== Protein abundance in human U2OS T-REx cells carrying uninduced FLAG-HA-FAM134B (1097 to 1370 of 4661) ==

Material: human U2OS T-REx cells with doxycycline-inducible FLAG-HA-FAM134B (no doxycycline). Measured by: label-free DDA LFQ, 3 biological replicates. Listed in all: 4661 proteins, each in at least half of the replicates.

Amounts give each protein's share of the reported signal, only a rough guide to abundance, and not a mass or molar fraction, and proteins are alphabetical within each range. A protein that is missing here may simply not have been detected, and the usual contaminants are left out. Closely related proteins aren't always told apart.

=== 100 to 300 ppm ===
- AASDHPPT, L-aminoadipate-semialdehyde dehydrogenase-phosphopantetheinyl transferase
- ACP1, Low molecular weight phosphotyrosine protein phosphatase
- ADSS2, Adenylosuccinate synthetase isozyme 2
- AK4, Adenylate kinase 4, mitochondrial
- ATG3, Ubiquitin-like-conjugating enzyme ATG3
- BAG6, Large proline-rich protein BAG6
- BMS1, Ribosome biogenesis protein BMS1 homolog
- BOLA2, BolA-like protein 2
- BZW2, eIF5-mimic protein 1
- CBFB, Core-binding factor subunit beta
- CBX3, Chromobox protein homolog 3
- CD2AP, CD2-associated protein
- CHCHD2/CHCHD2P9, Coiled-coil-helix-coiled-coil-helix domain-containing protein 2
- CKS1B, Cyclin-dependent kinases regulatory subunit 1
- CKS2, Cyclin-dependent kinases regulatory subunit 2
- CNPY2, Canopy FGF signaling regulator 2
- COLGALT1, Procollagen galactosyltransferase 1
- COPS6, COP9 signalosome complex subunit 6
- CORO1B, Coronin-1B
- COX5A, Cytochrome c oxidase subunit 5A, mitochondrial
- CRYZ, Quinone oxidoreductase
- CYB5A, Cytochrome b5
- CYP51A1, Lanosterol 14-alpha demethylase
- DCTN3, Dynactin subunit 3
- DCTN4, Dynactin subunit 4
- DDX20, Probable ATP-dependent RNA helicase DDX20
- DDX39A, ATP-dependent RNA helicase DDX39A
- DFFA, DNA fragmentation factor subunit alpha
- DNMT1, DNA (cytosine-5)-methyltransferase 1
- DUSP3, Dual specificity protein phosphatase 3
- DYNC1I2, Cytoplasmic dynein 1 intermediate chain 2
- EDC4, Enhancer of mRNA-decapping protein 4
- EEA1, Early endosome antigen 1
- EIF2B5, Translation initiation factor eIF2B subunit epsilon
- EIF2S2, Eukaryotic translation initiation factor 2 subunit 2
- EMC1, ER membrane protein complex subunit 1
- ERBIN, Erbin
- ERLIN1, Erlin-1
- FARSB, Phenylalanine--tRNA ligase beta subunit
- FKBP2, Peptidyl-prolyl cis-trans isomerase FKBP2
- GAA, Lysosomal alpha-glucosidase
- GALNT2, Polypeptide N-acetylgalactosaminyltransferase 2
- GATD3, Glutamine amidotransferase-like class 1 domain-containing protein 3, mitochondrial
- GGCT, Gamma-glutamylcyclotransferase
- GINS4, DNA replication complex GINS protein SLD5
- GLG1, Golgi apparatus protein 1
- H1-10, Histone H1.10
- HIP1R, Huntingtin-interacting protein 1-related protein
- HMGB3, High mobility group protein B3
- ILF2, Interleukin enhancer-binding factor 2
- IST1, IST1 homolog
- KLC1, Kinesin light chain 1
- LGALS3, Galectin-3
- LIG1, DNA ligase 1
- LRPAP1, Alpha-2-macroglobulin receptor-associated protein
- LSM7, U6 snRNA-associated Sm-like protein LSm7
- MACF1, Microtubule-actin cross-linking factor 1, isoforms 1/2/3/4/5
- MCMBP, Mini-chromosome maintenance complex-binding protein
- MRE11, Double-strand break repair protein MRE11
- MRPS27, Small ribosomal subunit protein mS27
- MRPS9, Small ribosomal subunit protein uS9m
- MTA2, Metastasis-associated protein MTA2
- MYOF, Myoferlin
- NAA50, N-alpha-acetyltransferase 50
- NAGK, N-acetyl-D-glucosamine kinase
- NAPG, Gamma-soluble NSF attachment protein
- NDRG1, Protein NDRG1
- NDRG3, Protein NDRG3
- NIT2, Omega-amidase NIT2
- NOMO1/NOMO3, BOS complex subunit NOMO1
- NOP2, 28S rRNA (cytosine(4447)-C(5))-methyltransferase
- NSDHL, Sterol-4-alpha-carboxylate 3-dehydrogenase, decarboxylating
- OPA1, Dynamin-like GTPase OPA1, mitochondrial
- PES1, Pescadillo homolog
- PGM2, Phosphopentomutase
- PLCB3, 1-phosphatidylinositol 4,5-bisphosphate phosphodiesterase beta-3
- PMPCB, Mitochondrial-processing peptidase subunit beta
- POLD1, DNA polymerase delta catalytic subunit
- PPP1R7, Protein phosphatase 1 regulatory subunit 7
- PPP2R5E, Serine/threonine-protein phosphatase 2A 56 kDa regulatory subunit epsilon isoform
- PPP4R1, Serine/threonine-protein phosphatase 4 regulatory subunit 1
- PPP5C, Serine/threonine-protein phosphatase 5
- PPP6C, Serine/threonine-protein phosphatase 6 catalytic subunit
- PRKCA, Protein kinase C alpha type
- PRRC1, Protein PRRC1
- PSAT1, Phosphoserine aminotransferase
- PTGES2, Prostaglandin E synthase 2
- PTPN23, Tyrosine-protein phosphatase non-receptor type 23
- RAB14, Ras-related protein Rab-14
- RBM25, RNA-binding protein 25
- RBM4/RBM4B, RNA-binding protein 4
- RFC2, Replication factor C subunit 2
- RFC4, Replication factor C subunit 4
- RFC5, Replication factor C subunit 5
- RPA3, Replication protein A 14 kDa subunit
- RPL22L1, Ribosomal protein eL22-like
- SART3, Spliceosome associated factor 3, U4/U6 recycling protein
- SEPHS1, Selenide, water dikinase 1
- SF3B4, Splicing factor 3B subunit 4
- SLC25A13, Electrogenic aspartate/glutamate antiporter SLC25A13, mitochondrial
- SLC7A5, Large neutral amino acids transporter small subunit 1
- SMARCA4, SWI/SNF-related matrix-associated actin-dependent regulator of chromatin subfamily A member 4
- SMARCC2, SWI/SNF complex subunit SMARCC2
- SNRPA1, U2 small nuclear ribonucleoprotein A'
- SNRPF, Small nuclear ribonucleoprotein F
- SPC24, Kinetochore protein Spc24
- SRPRA, Signal recognition particle receptor subunit alpha
- SRSF1, Serine/arginine-rich splicing factor 1
- SRSF3, Serine/arginine-rich splicing factor 3
- STRBP, Spermatid perinuclear RNA-binding protein
- SUCLG2, Succinate--CoA ligase [GDP-forming] subunit beta, mitochondrial
- SWAP70, Switch-associated protein 70
- TKFC, Triokinase/FMN cyclase
- TMA7, Translation machinery-associated protein 7
- TNS3, Tensin-3
- TRIO, Triple functional domain protein
- TRMT10C, tRNA methyltransferase 10 homolog C
- TXNDC17, Thioredoxin domain-containing protein 17
- U2AF1/U2AF1L4, Splicing factor U2AF 35 kDa subunit
- UBE2O, (E3-independent) E2 ubiquitin-conjugating enzyme
- UCHL3, Ubiquitin carboxyl-terminal hydrolase isozyme L3
- UFC1, Ubiquitin-fold modifier-conjugating enzyme 1
- UFD1, Ubiquitin recognition factor in ER-associated degradation protein 1
- USP11, Ubiquitin carboxyl-terminal hydrolase 11
- USP47, Ubiquitin carboxyl-terminal hydrolase 47
- WDR12, Ribosome biogenesis protein WDR12
- WDR82, WD repeat-containing protein 82
- XPO5, Exportin-5
- ZWINT, Outer kinetochore KNL1 complex subunit ZWINT

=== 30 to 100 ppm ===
- AARSD1, Alanyl-tRNA editing protein Aarsd1
- ACACA, Acetyl-CoA carboxylase 1
- ACOT9, Acyl-coenzyme A thioesterase 9, mitochondrial
- AKR7A2, Aflatoxin B1 aldehyde reductase member 2
- ANXA8L1/ANXA8, Annexin A8-like protein 1
- AP3B1, AP-3 complex subunit beta-1
- APOL2, Apolipoprotein L2
- ARF4, ADP-ribosylation factor 4
- ATP5MK, ATP synthase F(0) complex subunit k, mitochondrial
- ATP6V1C1, V-type proton ATPase subunit C 1
- ATP6V1E1, V-type proton ATPase subunit E 1
- BRAT1, Integrator complex assembly factor BRAT1
- CAMK2G, Calcium/calmodulin-dependent protein kinase type II subunit gamma
- CAP2, Adenylyl cyclase-associated protein 2
- CARHSP1, Calcium-regulated heat-stable protein 1
- CCAR1, Cell division cycle and apoptosis regulator protein 1
- CCNB1, G2/mitotic-specific cyclin-B1
- CDO1, Cysteine dioxygenase type 1
- CHMP4B, Charged multivesicular body protein 4b
- CIT, Citron Rho-interacting kinase
- CLIP1, CAP-Gly domain-containing linker protein 1
- CLPX, ATP-dependent clpX-like chaperone, mitochondrial
- COPS5, COP9 signalosome complex subunit 5
- COPS8, COP9 signalosome complex subunit 8
- CPSF3, Cleavage and polyadenylation specificity factor subunit 3
- CPSF7, Cleavage and polyadenylation specificity factor subunit 7
- CSTF3, Cleavage stimulation factor subunit 3
- DAP3, Small ribosomal subunit protein mS29
- DDX42, ATP-dependent RNA helicase DDX42
- DENR, Density-regulated protein
- DIABLO, Diablo IAP-binding mitochondrial protein
- DIS3, Exosome complex exonuclease RRP44
- DPM1, Dolichol-phosphate mannosyltransferase subunit 1
- DPY30, Protein dpy-30 homolog
- DRG1, Developmentally-regulated GTP-binding protein 1
- ECI1, Enoyl-CoA delta isomerase 1, mitochondrial
- EEF1E1, Eukaryotic translation elongation factor 1 epsilon-1
- ENSA, Alpha-endosulfine
- EWSR1, RNA-binding protein EWS
- FAM114A2, Protein FAM114A2
- FAM136A, Protein FAM136A
- FAU, Ubiquitin-like FUBI-ribosomal protein eS30 fusion protein
- FDFT1, Squalene synthase
- FOXK1, Forkhead box protein K1
- FUS, RNA-binding protein FUS
- GBF1, Golgi-specific brefeldin A-resistance guanine nucleotide exchange factor 1
- GFM1, Elongation factor G, mitochondrial
- GMPPB, Mannose-1-phosphate guanylyltransferase catalytic subunit beta
- GOLGB1, Golgin subfamily B member 1
- GPKOW, G-patch domain and KOW motifs-containing protein
- GSN, Gelsolin
- H1-0, Histone H1.0
- H2AZ2/H2AZ1, Histone H2A.V
- HEBP1, Heme-binding protein 1
- HMOX2, Heme oxygenase 2
- IFIT5, Interferon-induced protein with tetratricopeptide repeats 5
- IMPA1, Inositol monophosphatase 1
- ITGAV, Integrin alpha-V
- LBR, Delta(14)-sterol reductase LBR
- LETM1, Mitochondrial proton/calcium exchanger protein
- LMAN2, Vesicular integral-membrane protein VIP36
- LONP1, Lon protease homolog, mitochondrial
- LRRC20, Leucine-rich repeat-containing protein 20
- LRRFIP1, Leucine-rich repeat flightless-interacting protein 1
- LSM2, U6 snRNA-associated Sm-like protein LSm2
- LSS, Lanosterol synthase
- MRPS22, Small ribosomal subunit protein mS22
- MRPS5, Small ribosomal subunit protein uS5m
- MTCH2, Mitochondrial carrier homolog 2
- MYO6, Unconventional myosin-VI
- NDUFB5, NADH dehydrogenase [ubiquinone] 1 beta subcomplex subunit 5, mitochondrial
- NMT1, Glycylpeptide N-tetradecanoyltransferase 1
- NNT, NAD(P) transhydrogenase, mitochondrial
- NT5DC1, 5'-nucleotidase domain-containing protein 1
- NUCB2, Nucleobindin-2
- NUP155, Nuclear pore complex protein Nup155
- NUP37, Nucleoporin Nup37
- OCIAD1, OCIA domain-containing protein 1
- OGT, UDP-N-acetylglucosamine--peptide N-acetylglucosaminyltransferase 110 kDa subunit
- OSBP, Oxysterol-binding protein 1
- P4HA2, Prolyl 4-hydroxylase subunit alpha-2
- PDGFRB, Platelet-derived growth factor receptor beta
- PDLIM5, PDZ and LIM domain protein 5
- PITPNA, Phosphatidylinositol transfer protein alpha isoform
- PLOD1, Procollagen-lysine,2-oxoglutarate 5-dioxygenase 1
- PMM2, Phosphomannomutase 2
- POFUT1, GDP-fucose protein O-fucosyltransferase 1
- PPFIBP1, Liprin-beta-1
- PPIH, Peptidyl-prolyl cis-trans isomerase H
- PPP1CB, Serine/threonine-protein phosphatase PP1-beta catalytic subunit
- PPP1R12A, Protein phosphatase 1 regulatory subunit 12A
- PPP1R13L, RelA-associated inhibitor
- PQBP1, Polyglutamine-binding protein 1
- PRIM1, DNA primase small subunit
- PRIM2, DNA primase large subunit
- PRKAR1A, cAMP-dependent protein kinase type I-alpha regulatory subunit
- PRPSAP2, Phosphoribosyl pyrophosphate synthase-associated protein 2
- PTK2, Focal adhesion kinase 1
- PTPN2, Tyrosine-protein phosphatase non-receptor type 2
- PUS7, Pseudouridylate synthase 7 homolog
- RAB21, Ras-related protein Rab-21
- RAB2A, Ras-related protein Rab-2A
- RAD50, DNA repair protein RAD50
- RAE1, mRNA export factor RAE1
- RBM3, RNA-binding protein 3
- REEP5, Receptor expression-enhancing protein 5
- RELA, Transcription factor p65
- REPS1, RalBP1-associated Eps domain-containing protein 1
- RNMT, mRNA cap guanine-N(7) methyltransferase
- RPE, Ribulose-phosphate 3-epimerase
- RPS27, Small ribosomal subunit protein eS27
- RSL1D1, Ribosomal L1 domain-containing protein 1
- RSU1, Ras suppressor protein 1
- RTN4, Reticulon-4
- S100A16, Protein S100-A16
- SCRIB, Protein scribble homolog
- SEPTIN8, Septin-8
- SFXN3, Sideroflexin-3
- SGPL1, Sphingosine-1-phosphate lyase 1
- SLK, STE20-like serine/threonine-protein kinase
- SMARCC1, SWI/SNF complex subunit SMARCC1
- SNRNP70, U1 small nuclear ribonucleoprotein 70 kDa
- SNX3, Sorting nexin-3
- SRPRB, Signal recognition particle receptor subunit beta
- SRRM1, Serine/arginine repetitive matrix protein 1
- SSR4, Translocon-associated protein subunit delta
- SUPT5H, Transcription elongation factor SPT5
- TACC3, Transforming acidic coiled-coil-containing protein 3
- TBCD, Tubulin-specific chaperone D
- TP53I3, Quinone oxidoreductase PIG3
- TPP2, Tripeptidyl-peptidase 2
- TRIP10, Cdc42-interacting protein 4
- TSFM, Elongation factor Ts, mitochondrial
- UBA3, NEDD8-activating enzyme E1 catalytic subunit
- UBE2S, Ubiquitin-conjugating enzyme E2 S
- UBLCP1, Ubiquitin-like domain-containing CTD phosphatase 1
- UFM1, Ubiquitin-fold modifier 1
- UNC45A, Protein unc-45 homolog A
- UTRN, Utrophin
- VPS26A, Vacuolar protein sorting-associated protein 26A
- VPS4B, Vacuolar protein sorting-associated protein 4B
- XPO7, Exportin-7
- YBX3, Y-box-binding protein 3
- YKT6, Synaptobrevin homolog YKT6
- ZMPSTE24, CAAX prenyl protease 1 homolog